Cavia porcellus RPS5 (Ribosomal_S7 domain-containing protein)

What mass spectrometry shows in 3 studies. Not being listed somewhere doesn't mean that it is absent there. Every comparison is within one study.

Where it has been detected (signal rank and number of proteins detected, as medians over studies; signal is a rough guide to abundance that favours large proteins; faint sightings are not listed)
• sclera | no. 720 of 6100 (1 study)
• choroid | no. 820 of 6700 (1 study)
• cochlea | no. 430 of 1300 (1 study)
• retina | no. 1000 of 6600 (1 study)

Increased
• aortic constriction plus isoproterenol heart failure vs sham control [left ventricle free wall of guinea pig hearts]: 1.4-fold (n=4)